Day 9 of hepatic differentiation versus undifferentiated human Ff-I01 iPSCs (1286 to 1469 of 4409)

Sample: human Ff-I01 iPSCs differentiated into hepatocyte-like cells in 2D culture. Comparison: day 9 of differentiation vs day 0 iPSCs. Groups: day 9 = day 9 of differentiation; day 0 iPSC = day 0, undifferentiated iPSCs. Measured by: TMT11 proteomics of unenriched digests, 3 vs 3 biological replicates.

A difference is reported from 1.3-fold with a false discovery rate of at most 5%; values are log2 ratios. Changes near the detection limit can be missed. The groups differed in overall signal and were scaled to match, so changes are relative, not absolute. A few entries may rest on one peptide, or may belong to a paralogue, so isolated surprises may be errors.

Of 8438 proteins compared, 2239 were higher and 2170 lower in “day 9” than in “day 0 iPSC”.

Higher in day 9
  ELOVL4: +1.5
  OTX2: +1.5
  ATP2B1: +1.5
  NRG1: +1.5
  FGFR4: +1.5
  MANF: +1.5
  ENTPD4: +1.5
  SPARC: +1.5
  SAMD8: +1.5
  ZNF580: +1.5
  FREM2: +1.5
  CORO2A: +1.5
  EIF2AK3: +1.5
  MERTK: +1.5
  ARG1: +1.5
  SELK: +1.5
  GNS: +1.5
  TMEM14C: +1.5
  ENTPD6: +1.5
  COBL: +1.5
  CCN1: +1.5
  PLPP3: +1.5
  TM7SF2: +1.5
  MSMO1: +1.5
  CNNM4: +1.5
  ATP13A1: +1.5
  ATP6V0A1: +1.5
  ZFP36: +1.5
  MYADM: +1.5
  ERG28: +1.5
  TMEM175: +1.5
  SOD3: +1.5
  NT5C2: +1.5
  MFAP2: +1.5
  DPY19L4: +1.5
  EMILIN2: +1.5
  CTDSP1: +1.5
  ATP2B3: +1.5
  SUMF2: +1.5
  TBC1D24: +1.5
  KIFC3: +1.5
  TMEM120A: +1.5
  PLD1: +1.5
  DAG1: +1.5
  ST3GAL1: +1.5
  CDS2: +1.5
  EMC10: +1.5
  EMC1: +1.5
  TPP1: +1.5
  RHBDF1: +1.5
  RCE1: +1.5
  MTTP: +1.4
  OXSM: +1.4
  FAM210B: +1.4
  DNAJC1: +1.4
  SPCS2: +1.4
  PTTG1IP: +1.4
  RFFL: +1.4
  DCAKD: +1.4
  TRMU: +1.4
  SPHK2: +1.4
  ANXA4: +1.4
  RECK: +1.4
  PHF2: +1.4
  IGFBP5: +1.4
  TMEM258: +1.4
  NDST2: +1.4
  CTDNEP1: +1.4
  NCLN: +1.4
  ZBTB40: +1.4
  ATRN: +1.4
  HSD17B12: +1.4
  EMC2: +1.4
  STX17: +1.4
  AK3: +1.4
  CLCN2: +1.4
  LRIG3: +1.4
  ALAD: +1.4
  EXT2: +1.4
  SLC25A28: +1.4
  RACGAP1: +1.4
  GM2A: +1.4
  COL22A1: +1.4
  KXD1: +1.4
  SRSF12: +1.4
  ARSB: +1.4
  GLS: +1.4
  ABHD6: +1.4
  SEC22A: +1.4
  RAB3IL1: +1.4
  SLC17A5: +1.4
  FNDC3B: +1.4

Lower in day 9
  NYNRIN: -1.3
  CDC25C: -1.3
  UCHL3: -1.3
  HAUS6: -1.3
  CGREF1: -1.3
  CBS: -1.3
  RNASEH2C: -1.3
  CSDE1: -1.3
  POLA1: -1.3
  DNAL1: -1.3
  SHC1: -1.3
  OTUB1: -1.3
  RPE: -1.3
  PPP6R3: -1.3
  ADH5: -1.3
  GDI2: -1.3
  STYX: -1.3
  ANKRD10: -1.3
  NME7: -1.3
  TSEN2: -1.3
  PCNA: -1.2
  DPYSL5: -1.2
  IFRD2: -1.2
  MTMR12: -1.2
  PIH1D1: -1.2
  DENND1A: -1.2
  CTPS2: -1.2
  ASF1B: -1.2
  EEF1E1: -1.2
  ITPA: -1.2
  AUTS2: -1.2
  LDHA: -1.2
  ACAD8: -1.2
  COPG2: -1.2
  TANGO6: -1.2
  PTMA: -1.2
  RAN: -1.2
  GLTP: -1.2
  AHCYL2: -1.2
  ZNF738: -1.2
  PPIA: -1.2
  CARM1: -1.2
  POLE3: -1.2
  DTWD1: -1.2
  CKS2: -1.2
  NFATC2IP: -1.2
  USP11: -1.2
  STAT6: -1.2
  STRAP: -1.2
  DCPS: -1.2
  GPM6B: -1.2
  ARFGEF1: -1.2
  RMI1: -1.2
  BDH2: -1.2
  TUBB8: -1.2
  GTPBP1: -1.2
  GLMN: -1.2
  CSTB: -1.2
  CEP41: -1.2
  MCM8: -1.2
  TTC4: -1.2
  BOLA2: -1.2
  NCAPG2: -1.2
  RNF138: -1.2
  NLE1: -1.2
  CPNE2: -1.2
  PAPOLA: -1.2
  YBX2: -1.2
  APEH: -1.2
  KEAP1: -1.2
  DCLK1: -1.2
  FAR2: -1.2
  GPN1: -1.2
  PBDC1: -1.2
  TRMT1: -1.2
  BST2: -1.2
  PHC1: -1.2
  SBF2: -1.2
  FASN: -1.2
  ZDHHC14: -1.2
  UBR5: -1.2
  DUSP23: -1.2
  TNPO3: -1.2
  ELAC2: -1.2
  RPAP2: -1.2
  CENPF: -1.2
  POLD3: -1.2
  GSPT2: -1.2
  CHTF18: -1.2
  PROCR: -1.2
  CIP2A: -1.2
  OLFML3: -1.2